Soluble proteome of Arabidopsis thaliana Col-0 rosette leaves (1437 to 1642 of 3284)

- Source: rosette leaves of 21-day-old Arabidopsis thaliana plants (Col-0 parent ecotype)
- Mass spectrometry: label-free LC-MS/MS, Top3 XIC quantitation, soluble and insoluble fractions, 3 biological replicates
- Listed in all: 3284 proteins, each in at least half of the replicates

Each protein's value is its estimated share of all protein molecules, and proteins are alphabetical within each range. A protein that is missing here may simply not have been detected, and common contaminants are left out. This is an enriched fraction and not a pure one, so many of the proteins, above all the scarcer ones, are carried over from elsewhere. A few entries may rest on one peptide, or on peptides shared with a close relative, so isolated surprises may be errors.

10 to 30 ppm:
- 4CL1 (4-coumarate--CoA ligase 1)
- 4CLL7 (4-coumarate--CoA ligase-like 7)  annotated in: peroxisome
- AAE15 (Long-chain-fatty-acid--[acyl-carrier-protein] ligase AEE15, chloroplastic)  annotated in: plastid and chloroplast
- ABC1K8 (Protein ACTIVITY OF BC1 COMPLEX KINASE 8, chloroplastic)  annotated in: plastid and chloroplast
- ABCF3 (ABC transporter F family member 3)
- ABCF4 (ABC transporter F family member 4)
- ACBP4 (Acyl-CoA-binding domain-containing protein 4)  annotated in: cytoplasm
- ACLA-3 (ATP-citrate synthase alpha chain protein 3)  annotated in: cytoplasm and cytosol
- ACP3 (Acyl carrier protein 3, chloroplastic)  annotated in: plastid and chloroplast
- AGO4 (Protein argonaute 4)  annotated in: nucleus and nucleolus
- AGP31 (Non-classical arabinogalactan protein 31)  annotated in: secreted and cell wall
- AKR4C10 (Aldo-keto reductase family 4 member C10)
- ALDH3I1 (Aldehyde dehydrogenase family 3 member I1, chloroplastic)  annotated in: plastid and chloroplast
- ALEU (Thiol protease aleurain)  annotated in: vacuole
- ALPHAC-AD (AP-2 complex subunit alpha-2)  annotated in: membrane and coated pit
- AOC4 (Allene oxide cyclase 4, chloroplastic)  annotated in: plastid and chloroplast
- APG3 (Peptide chain release factor APG3, chloroplastic)  annotated in: plastid and chloroplast
- APK1 (Adenylyl-sulfate kinase 1, chloroplastic)  annotated in: plastid and chloroplast
- ARL8A (ADP-ribosylation factor-like protein 8a)  annotated in: late endosome membrane and lysosome
- ASE2 (Amidophosphoribosyltransferase 2, chloroplastic)  annotated in: plastid and chloroplast
- At1g05350 (Ubiquitin-like modifier-activating enzyme 5)
- At1g06550 (3-hydroxyisobutyryl-CoA hydrolase-like protein 5)
- At1g33040 (Nascent polypeptide-associated complex subunit alpha-like protein 5)
- At1g43560 (Thioredoxin Y2, chloroplastic)  annotated in: plastid and chloroplast
- At1g47710 (Serpin-ZX)  annotated in: secreted and extracellular space
- At1g54220 (Dihydrolipoyllysine-residue acetyltransferase component 3 of pyruvate dehydrogenase complex, mitochondrial)  annotated in: mitochondrion
- At1g60420 (Probable nucleoredoxin 1)
- At1g65010 (Putative WEB family protein At1g65010, chloroplastic)  annotated in: plastid and chloroplast
- At2g17695 (UPF0548 protein At2g17695)
- At2g42690 (Phospholipase A1-IIdelta)  annotated in: cytoplasm
- At2g44050 (6,7-dimethyl-8-ribityllumazine synthase, chloroplastic)  annotated in: plastid and chloroplast
- At3g03920 (Putative H/ACA ribonucleoprotein complex subunit 1-like protein 1)  annotated in: nucleus and nucleolus
- At3g05730 (Defensin-like protein 205)  annotated in: secreted
- At3g06035 (Uncharacterized GPI-anchored protein At3g06035)  annotated in: cell membrane
- At3g22845 (Transmembrane emp24 domain-containing protein p24beta3)  annotated in: Golgi
- At3g58180 (Deoxyhypusine hydroxylase)
- At4g17830 (Acetylornithine deacetylase)
- At4g28780 (GDSL esterase/lipase At4g28780)  annotated in: secreted
- At4g30620 (Nucleoid-associated protein At4g30620, chloroplastic)  annotated in: plastid and chloroplast
- At4g33760 (Aspartate--tRNA ligase, chloroplastic/mitochondrial)  annotated in: plastid and chloroplast
- At5g02940 (Putative ion channel POLLUX-like 1)  annotated in: membrane
- At5g16590 (Probable inactive receptor kinase At5g16590)  annotated in: cell membrane
- At5g37970 (Probable S-adenosylmethionine-dependent methyltransferase At5g37970)
- At5g39410 (Probable mitochondrial saccharopine dehydrogenase-like oxidoreductase At5g39410)  annotated in: mitochondrion
- At5g42850 (Thioredoxin-like protein Clot)
- At5g47540 (Putative MO25-like protein At5g47540)
- At5g53850 (Probable bifunctional methylthioribulose-1-phosphate dehydratase/enolase-phosphatase E1)
- At5g64460 (Phosphoglycerate mutase-like protein 1)
- ATJ2 (Chaperone protein dnaJ 2)  annotated in: membrane
- AXS1 (UDP-D-apiose/UDP-D-xylose synthase 1)  annotated in: cytoplasm
- BASS2 (Sodium/pyruvate cotransporter BASS2, chloroplastic)  annotated in: membrane and plastid
- BGAL1 (Beta-galactosidase 1)  annotated in: secreted and extracellular space
- BOB1 (Protein BOBBER 1)  annotated in: cytoplasm and cytoplasmic granule
- BOLA1 (Protein BOLA1, chloroplastic)  annotated in: plastid and chloroplast
- BXL1 (Beta-D-xylosidase 1)  annotated in: secreted and extracellular space
- CAND1 (Cullin-associated NEDD8-dissociated protein 1)
- CCT6A (T-complex protein 1 subunit zeta 1)  annotated in: cytoplasm
- CER2 (Protein ECERIFERUM 2)  annotated in: endoplasmic reticulum and nucleus
- CHUP1 (Protein CHUP1, chloroplastic)  annotated in: plastid and chloroplast
- CLO (110 kDa U5 small nuclear ribonucleoprotein component CLO)  annotated in: nucleus
- CLPP2 (ATP-dependent Clp protease proteolytic subunit 2, mitochondrial)  annotated in: mitochondrion
- CML14 (Probable calcium-binding protein CML14)
- COAD (Phosphopantetheine adenylyltransferase)  annotated in: cytoplasm
- COX5B-1 (Cytochrome c oxidase subunit 5b-1, mitochondrial)  annotated in: mitochondrion
- COX5B-2 (Cytochrome c oxidase subunit 5b-2, mitochondrial)  annotated in: mitochondrion
- CPFTSY (Cell division protein FtsY homolog, chloroplastic)  annotated in: plastid and chloroplast
- CPK21 (Calcium-dependent protein kinase 21)  annotated in: cell membrane
- CPK5 (Calcium-dependent protein kinase 5)  annotated in: membrane
- CRR6 (Protein CHLORORESPIRATORY REDUCTION 6, chloroplastic)  annotated in: plastid and chloroplast
- CRT3 (Calreticulin-3)  annotated in: endoplasmic reticulum
- CSE (Caffeoylshikimate esterase)  annotated in: cell membrane
- CSP1 (Cold shock protein 1)  annotated in: nucleus and cytoplasm
- CUL1 (Cullin-1)  annotated in: nucleus and cytoplasm
- CYP26-2 (Peptidyl-prolyl cis-trans isomerase CYP26-2, chloroplastic)  annotated in: plastid and chloroplast
- CYP84A1 (Cytochrome P450 84A1)  annotated in: membrane
- CYP97A3 (Protein LUTEIN DEFICIENT 5, chloroplastic)  annotated in: plastid and chloroplast
- D2HGDH (D-2-hydroxyglutarate dehydrogenase, mitochondrial)  annotated in: mitochondrion
- DIT1 (Dicarboxylate transporter 1, chloroplastic)  annotated in: plastid and chloroplast
- DLD (D-lactate dehydrogenase [cytochrome], mitochondrial)  annotated in: mitochondrion
- DRP2B (Dynamin-2B)  annotated in: cytoplasm and cytoskeleton
- EMB2369 (Leucine--tRNA ligase, chloroplastic/mitochondrial)  annotated in: plastid and chloroplast
- FER1 (Ferritin-1, chloroplastic)  annotated in: plastid and chloroplast
- FER3 (Ferritin-3, chloroplastic)  annotated in: plastid and chloroplast
- FER4 (Ferritin-4, chloroplastic)  annotated in: plastid and chloroplast
- FKBP15-1 (Peptidyl-prolyl cis-trans isomerase FKBP15-1)  annotated in: endoplasmic reticulum
- FKBP18 (Peptidyl-prolyl cis-trans isomerase FKBP18, chloroplastic)  annotated in: plastid and chloroplast
- FLA7 (Fasciclin-like arabinogalactan protein 7)  annotated in: cell membrane
- FLK (Flowering locus K homology domain)  annotated in: nucleus and cytoplasm
- FLN2 (Fructokinase-like 2, chloroplastic)  annotated in: plastid and chloroplast
- FSD2 (Superoxide dismutase [Fe] 2, chloroplastic)  annotated in: plastid and chloroplast
- FZL (Probable transmembrane GTPase FZO-like, chloroplastic)  annotated in: plastid and chloroplast
- GAPCP1 (Glyceraldehyde-3-phosphate dehydrogenase GAPCP1, chloroplastic)  annotated in: plastid and chloroplast
- GASA4 (Gibberellin-regulated protein 4)  annotated in: secreted
- GAUT1 (Polygalacturonate 4-alpha-galacturonosyltransferase)  annotated in: Golgi
- GC5 (Golgin candidate 5)  annotated in: Golgi and cytoplasm
- GER2 (Putative GDP-L-fucose synthase 2)
- GGAT2 (Glutamate--glyoxylate aminotransferase 2)  annotated in: peroxisome
- GGR (Heterodimeric geranylgeranyl pyrophosphate synthase small subunit, chloroplastic)  annotated in: plastid and chloroplast
- GLN1-1 (Glutamine synthetase cytosolic isozyme 1-1)  annotated in: cytoplasm
- GLTP1 (Glycolipid transfer protein 1)
- GLX2-2 (Hydroxyacylglutathione hydrolase cytoplasmic)  annotated in: cytoplasm
- GLY3 (Persulfide dioxygenase ETHE1 homolog, mitochondrial)  annotated in: mitochondrion
- GPP2 ((DL)-glycerol-3-phosphatase 2)  annotated in: cytoplasm
- GRXC5 (Glutaredoxin-C5, chloroplastic)  annotated in: plastid and chloroplast
- GSDA (Guanosine deaminase)  annotated in: cytoplasm and nucleus
- GSTU13 (Glutathione S-transferase U13)  annotated in: cytoplasm and cytosol
- HAT (Zinc finger BED domain-containing protein DAYSLEEPER)  annotated in: nucleus
- HCAR (7-hydroxymethyl chlorophyll a reductase, chloroplastic)  annotated in: plastid and chloroplast
- HDT3 (Histone deacetylase HDT3)  annotated in: nucleus and nucleolus
- HP30-2 (Chloroplastic import inner membrane translocase subunit HP30-2)  annotated in: mitochondrion and plastid
- HSP90-3 (Heat shock protein 90-3)  annotated in: cytoplasm
- HST (Shikimate O-hydroxycinnamoyltransferase)
- IMPA1 (Importin subunit alpha-1)  annotated in: nucleus
- IMPA4 (Importin subunit alpha-4)  annotated in: nucleus
- IPS1 (Inositol-3-phosphate synthase isozyme 1)  annotated in: cytoplasm and cytosol
- IPUT1 (Inositol phosphorylceramide glucuronosyltransferase 1)  annotated in: Golgi
- ISPE (4-diphosphocytidyl-2-C-methyl-D-erythritol kinase, chloroplastic)  annotated in: plastid and chloroplast
- KAS2 (3-oxoacyl-[acyl-carrier-protein] synthase II, chloroplastic)  annotated in: plastid and chloroplast
- KEA2 (K(+) efflux antiporter 2, chloroplastic)  annotated in: plastid and chloroplast
- LACS1 (Long chain acyl-CoA synthetase 1)  annotated in: endoplasmic reticulum
- LACS6 (Long chain acyl-CoA synthetase 6, peroxisomal)  annotated in: peroxisome and glyoxysome membrane
- LAP2 (Leucine aminopeptidase 2, chloroplastic)  annotated in: plastid and chloroplast
- LHCB4.3 (Chlorophyll a-b binding protein CP29.3, chloroplastic)  annotated in: plastid and chloroplast
- LRR-RLK (Probable leucine-rich repeat receptor-like serine/threonine-protein kinase At3g14840)  annotated in: cell membrane
- LSM4 (Sm-like protein LSM4)  annotated in: cytoplasm and nucleus
- LTA3 (Dihydrolipoyllysine-residue acetyltransferase component 1 of pyruvate dehydrogenase complex, mitochondrial)  annotated in: mitochondrion
- MAM3 (Methylthioalkylmalate synthase 3, chloroplastic)  annotated in: plastid and chloroplast
- MOS11 (Protein MODIFIER OF SNC1 11)  annotated in: nucleus and nucleoplasm
- MPC1 (Mitochondrial pyruvate carrier 1)  annotated in: mitochondrion
- MVD1 (Diphosphomevalonate decarboxylase MVD1, peroxisomal)  annotated in: peroxisome
- NAP1;1 (Nucleosome assembly protein 1;1)  annotated in: nucleus and cytoplasm
- NAS4 (Probable nicotianamine synthase 4)
- NCA1 (Protein NCA1)  annotated in: cytoplasm and nucleus
- NDC1 (Alternative NAD(P)H-ubiquinone oxidoreductase C1, chloroplastic/mitochondrial)  annotated in: mitochondrion and plastid
- ndhE (NAD(P)H-quinone oxidoreductase subunit 4L, chloroplastic)  annotated in: plastid and chloroplast
- ndhK (NAD(P)H-quinone oxidoreductase subunit K, chloroplastic)  annotated in: plastid and chloroplast
- NFS2 (Cysteine desulfurase 1, chloroplastic)  annotated in: plastid and chloroplast
- NFYC9 (Nuclear transcription factor Y subunit C-9)  annotated in: nucleus
- NOP5-2 (Probable nucleolar protein 5-2)  annotated in: nucleus and nucleolus
- NUA (Nuclear-pore anchor)  annotated in: nucleus and nuclear pore complex
- ORP3C (Oxysterol-binding protein-related protein 3C)
- ORRM6 (Organelle RRM domain-containing protein 6, chloroplastic)  annotated in: plastid and chloroplast
- OST1B (Dolichyl-diphosphooligosaccharide--protein glycosyltransferase subunit 1B)  annotated in: endoplasmic reticulum
- OST3B (Probable dolichyl-diphosphooligosaccharide--protein glycosyltransferase subunit 3B)  annotated in: endoplasmic reticulum
- P5CSA (Delta-1-pyrroline-5-carboxylate synthase A)
- PAL1 (Phenylalanine ammonia-lyase 1)  annotated in: cytoplasm
- PDCB2 (PLASMODESMATA CALLOSE-BINDING PROTEIN 2)  annotated in: cell membrane and cell junction
- PDF2.2 (Defensin-like protein 2)  annotated in: secreted
- PFD2 (Prefoldin subunit 2)  annotated in: cytoplasm and nucleus
- PHOS34 (Universal stress protein PHOS34)  annotated in: plastid and chloroplast
- PIP1-5 (Probable aquaporin PIP1-5)  annotated in: cell membrane
- PIP1.4 (Probable aquaporin PIP1-4)  annotated in: cell membrane
- PLAT2 (PLAT domain-containing protein 2)  annotated in: endoplasmic reticulum
- PLR1 (Pyridoxal reductase, chloroplastic)  annotated in: plastid and chloroplast
- PNSB4 (Photosynthetic NDH subunit of subcomplex B 4, chloroplastic)  annotated in: plastid and chloroplast
- PPD2 (PsbP domain-containing protein 2, chloroplastic)  annotated in: plastid and chloroplast
- PRF3 (Profilin-3)  annotated in: cytoplasm and cytoskeleton
- PRP19B (Pre-mRNA-processing factor 19 homolog 2)  annotated in: nucleus
- PSA2 (Protein PHOTOSYSTEM I ASSEMBLY 2, chloroplastic)  annotated in: plastid and chloroplast
- PSAO (Photosystem I subunit O)  annotated in: plastid and chloroplast
- PSD3 (Phosphatidylserine decarboxylase proenzyme 3)  annotated in: endoplasmic reticulum
- PSP (Phosphoserine phosphatase, chloroplastic)  annotated in: plastid and chloroplast
- PUR7 (Phosphoribosylaminoimidazole-succinocarboxamide synthase, chloroplastic)  annotated in: plastid and chloroplast
- PYR4 (Dihydroorotase, mitochondrial)  annotated in: mitochondrion
- RABA2A (Ras-related protein RABA2a)  annotated in: endosome membrane and Golgi
- RABA4B (Ras-related protein RABA4b)  annotated in: early endosome membrane and Golgi
- RACK1B (Small ribosomal subunit protein RACK1y)
- RAD52-2 (DNA repair RAD52-like protein 2, chloroplastic)  annotated in: plastid and chloroplast
- RBP47A (Polyadenylate-binding protein RBP47A)  annotated in: nucleus and cytoplasmic granule
- RGP5 (Probable UDP-arabinopyranose mutase 5)  annotated in: cytoplasm and cytosol
- RPL27AC (Large ribosomal subunit protein uL15x)
- RPL34C (Large ribosomal subunit protein eL34x)
- rpoC2 (DNA-directed RNA polymerase subunit beta'')  annotated in: plastid and chloroplast
- RPS21B (Small ribosomal subunit protein eS21z)
- RPS21C (Small ribosomal subunit protein eS21y)
- RPS23B (Small ribosomal subunit protein uS12y)
- RPS3C (Small ribosomal subunit protein uS3x)
- SAMC1 (S-adenosylmethionine carrier 1, chloroplastic/mitochondrial)  annotated in: mitochondrion and plastid
- SAR1A (Small COPII coat GTPase SAR1A)  annotated in: endoplasmic reticulum and Golgi
- SBE2.1 (1,4-alpha-glucan-branching enzyme 2-1, chloroplastic/amyloplastic)  annotated in: plastid and chloroplast
- SE (Serrate RNA effector molecule)  annotated in: nucleus
- SHM2 (Serine hydroxymethyltransferase 2, mitochondrial)  annotated in: mitochondrion
- SKL2 (Probable inactive shikimate kinase like 2, chloroplastic)  annotated in: plastid and chloroplast
- SOT17 (Cytosolic sulfotransferase 17)  annotated in: cytoplasm
- SPPA (Serine protease SPPA, chloroplastic)  annotated in: plastid and chloroplast
- SQD1 (UDP-sulfoquinovose synthase, chloroplastic)  annotated in: plastid and chloroplast
- SSU2 (3-isopropylmalate dehydratase small subunit 2)  annotated in: plastid and chloroplast
- SYNC1 (Asparagine--tRNA ligase, cytoplasmic 1)  annotated in: cytoplasm and cytosol
- SYNO (Asparagine--tRNA ligase, chloroplastic/mitochondrial)  annotated in: plastid and chloroplast
- SYP132 (Syntaxin-132)  annotated in: cell membrane
- TGD2 (Protein TRIGALACTOSYLDIACYLGLYCEROL 2, chloroplastic)  annotated in: plastid and chloroplast
- TIM8 (Mitochondrial import inner membrane translocase subunit TIM8)  annotated in: mitochondrion
- TUBB9 (Tubulin beta-9 chain)  annotated in: cytoplasm and cytoskeleton
- UAH (Ureidoglycolate hydrolase)  annotated in: endoplasmic reticulum
- UBP12 (Ubiquitin C-terminal hydrolase 12)
- UBP14 (Ubiquitin carboxyl-terminal hydrolase 14)
- UGE1 (Bifunctional UDP-glucose 4-epimerase and UDP-xylose 4-epimerase 1)  annotated in: cytoplasm
- UGT88A1 (UDP-glycosyltransferase 88A1)
- UPL2 (E3 ubiquitin-protein ligase UPL2)
- UROS (Uroporphyrinogen-III synthase, chloroplastic)  annotated in: plastid and chloroplast
- UVR8 (Ultraviolet-B receptor UVR8)  annotated in: nucleus and cytoplasm
- UXS4 (UDP-glucuronic acid decarboxylase 4)  annotated in: Golgi
- VHA-c4 (V-type proton ATPase subunit c4)  annotated in: vacuole
- VPS29 (Vacuolar protein sorting-associated protein 29)  annotated in: cytoplasm and endosome membrane
- WDL2 (Protein WVD2-like 2)  annotated in: cytoplasm and cytoskeleton
- WLIM1 (LIM domain-containing protein WLIM1)  annotated in: cytoplasm and cytoskeleton